Rattus norvegicus ENSRNOG00000064540 (Histone H2B)

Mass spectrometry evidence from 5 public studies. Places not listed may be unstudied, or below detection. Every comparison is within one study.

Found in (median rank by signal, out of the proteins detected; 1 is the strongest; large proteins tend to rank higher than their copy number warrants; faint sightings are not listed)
• NR8383 cells: #11 of 6000 (1 study)
• bone marrow mesenchymal stromal cells: #19 of 7300 (1 study)
• spinal cord: #3100 of 7100 (1 study)

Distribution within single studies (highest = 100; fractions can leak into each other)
• angiotumoroids 100, microvascular fragment spheroids 65, tumor cell spheroids 36

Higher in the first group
• angiotumoroid (tumor cells plus microvascular fragments) vs tumor cell spheroid, in angiotumoroids of primary rat breast tumor cells co-cultured with adipose-derived microvascular fragments in low-attachment culture vs spheroids of primary rat breast tumor cells grown in low-attachment culture: 2.8-fold (n=4)
• angiotumoroid (tumor cells plus microvascular fragments) vs microvascular fragment spheroid, in angiotumoroids of primary rat breast tumor cells co-cultured with adipose-derived microvascular fragments in low-attachment culture vs spheroids of rat adipose-derived microvascular fragments grown in low-attachment culture: 1.5-fold (n=4)
• 3D spheroid culture vs 2D monolayer culture, in primary cells from DMBA-induced mammary tumours of female Wistar rats, expanded in culture: 2-fold (n=5)